Tigger transposable element-derived protein 7 (TIGD7) in Homo sapiens [Q6NT04]

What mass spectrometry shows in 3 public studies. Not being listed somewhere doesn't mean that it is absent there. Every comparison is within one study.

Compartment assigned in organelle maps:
- nucleus | NCI-H1568 cells, NCI-H1975 cells, NCI-H2009 cells

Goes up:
- extracellular vesicles isolated from human amniotic fluid | term vs second trimester gestation | 2× (n=6)

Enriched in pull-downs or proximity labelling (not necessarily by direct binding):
- biotinylated DNA pull-downs from nuclear extracts of human glioblastoma stem cells | IQGAP3 promoter region 2 DNA pull-down vs control pull-down | quantified only in promoter region 2 (n=2)